**Oryza sativa OSJNBb0015I11.23, Os10g0542200 protein**

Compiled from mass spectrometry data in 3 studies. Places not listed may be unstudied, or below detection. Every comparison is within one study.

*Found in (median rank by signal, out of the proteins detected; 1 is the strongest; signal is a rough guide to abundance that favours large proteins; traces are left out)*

* seed — #1800 of 6000 (1 study)
* leaf — #2200 of 7700 (2 studies, 1800 to 2600)
* seedling — #2900 of 4200 (1 study)

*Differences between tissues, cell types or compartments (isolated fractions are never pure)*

* seed vs leaf — Oryza sativa — 1.6x higher (n=3)